**FBA1, Fructose-bisphosphate aldolase 1, chloroplastic, Arabidopsis thaliana**

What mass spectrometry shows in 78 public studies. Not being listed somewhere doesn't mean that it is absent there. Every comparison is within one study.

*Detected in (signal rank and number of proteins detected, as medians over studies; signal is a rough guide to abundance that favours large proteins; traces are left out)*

• seedling (Arabidopsis thaliana with Actinacidiphila cocklensis); #10 of 2400 (1 study)
• seedling (Arabidopsis thaliana with Actinacidiphila bryophytorum); #13 of 2400 (1 study)
• shoot; #29 of 4100 (6 studies, 6 to 74)
• cell suspension culture; #39 of 4800 (1 study)
• seedling; #48 of 3800 (18 studies, middle half 32 to 110)
• rosette; #43 of 2500 (5 studies, 17 to 83)
• leaf; #47 of 2100 (17 studies, middle half 38 to 79)
• leaf epidermis; #150 of 3700 (1 study)
• leaf epidermis (Arabidopsis thaliana with Fusarium graminearum); #150 of 3600 (1 study)
• whole plant; #220 of 4800 (4 studies, 93 to 310)
• root; #520 of 6600 (5 studies, 160 to 790)
• cultured cells; #450 of 3100 (2 studies, 170 to 740)
• dry seed; #690 of 2800 (1 study)
• seed; #950 of 4400 (2 studies, 450 to 1400)
• mature pollen; #1500 of 3700 (1 study)

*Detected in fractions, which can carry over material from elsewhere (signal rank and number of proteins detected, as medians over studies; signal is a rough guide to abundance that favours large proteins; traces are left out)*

• leaf, soluble fraction; #37 of 2000 (2 studies, 33 to 41)
• chloroplasts; #48 of 2000 (2 studies, 45 to 50)
• cell suspension culture, soluble fraction; #100 of 6000 (1 study)
• shoot, thylakoids; #76 of 2600 (1 study)
• leaf, apoplastic fluid; #60 of 1300 (1 study)
• leaf, ammonium sulfate fraction; #70 of 1300 (1 study)
• leaf apoplast, apoplastic fluid (Arabidopsis thaliana with Albugo laibachii); #89 of 2000 (1 study)
• leaf, Golgi apparatus; #60 of 730 (1 study)
• leaf apoplast, apoplastic fluid; #89 of 1400 (2 studies, 59 to 120)
• leaf, thylakoid membranes; #95 of 1100 (3 studies, 93 to 160)
• leaf, membranes; #150 of 2600 (1 study)
• leaf, cell wall; #150 of 2300 (1 study)
• leaf, chloroplasts; #130 of 1400 (1 study)
• leaf, thylakoid BN-PAGE band 1; #81 of 460 (1 study)
• leaf nuclei, nuclear extract; #190 of 1600 (1 study)
• leaf apoplast, apoplastic fluid (Arabidopsis thaliana with Albugo candida); #230 of 2000 (1 study)
• cotyledon, soluble fraction; #240 of 1800 (1 study)
• leaf, thylakoid BN-PAGE band 2; #130 of 440 (1 study)
• seed, polysomes; #880 of 5300 (1 study)
• seed, monosomes; #1300 of 6300 (1 study)

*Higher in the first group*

• 8 h white light vs 0 h (etiolated) — whole seedlings of Arabidopsis thaliana Col-0 grown 3 days in the dark — 1.7x (n=3)
• 12 h white light vs 0 h (etiolated) — whole seedlings of Arabidopsis thaliana Col-0 grown 3 days in the dark — 2x (n=3)
• 24 h white light vs 0 h (etiolated) — whole seedlings of Arabidopsis thaliana Col-0 grown 3 days in the dark — 7.6x (n=3)
• 48 h white light vs 0 h (etiolated) — whole seedlings of Arabidopsis thaliana Col-0 grown 3 days in the dark — 9.9x (n=3); this study has 2 more such comparisons
• light-grown vs dark-grown — Arabidopsis thaliana cell suspension cultures — 2.3x (n=4)

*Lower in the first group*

• phosphate vs phosphate-starved — Arabidopsis thaliana suspension cell cultures — 1.6x (n=4)
• pNHP1 line vs wild type — leaves of 28-day-old Arabidopsis thaliana plants — 1.6x (n=3)
• pNHP2 line vs wild type — leaves of 28-day-old Arabidopsis thaliana plants — 1.6x (n=3)
• gun1-101 clpc1 double mutant (20 days) vs wild type (11 days) — seedlings of Arabidopsis thaliana Col-0 — 1.6x (n=3)
• bpg2 mutant with heterozygous uS10c deletion vs wild type — 3-day-old Arabidopsis thaliana seedlings — 1.7x (n=3)
• lincomycin vs untreated, in Col-0 — 6-day-old Arabidopsis thaliana Col-0 seedlings — 5.3x (n=3)
• lincomycin vs untreated, in gun1-102 mutant — 6-day-old Arabidopsis thaliana gun1-102 mutant seedlings — 6.1x (n=3)
• var1-1 mutant vs wild type, under cold stress at 12 °C — whole Arabidopsis thaliana plants — 4.1x (n=3)
• nitrogen starvation vs control with nitrogen — Arabidopsis thaliana Col-0 plants — 3x (n=4)
• carbon starvation vs control with carbon, in atg5 knockout — Arabidopsis thaliana plants — 1.8x (n=4)
• nitrogen starvation vs control with nitrogen, in atg5 knockout — Arabidopsis thaliana plants — 4.7x (n=4)
• carbon starvation vs control with carbon, in atg7 knockout — Arabidopsis thaliana plants — 1.7x (n=4); this study has 3 more such comparisons

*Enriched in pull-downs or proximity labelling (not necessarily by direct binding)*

• YFP-PAD4 pull-down vs YFP alone — GFP-trap pull-downs from rosette leaves of Arabidopsis thaliana 6 h after Pf0-1 avrRps4 infiltration — 2.2x (n=4)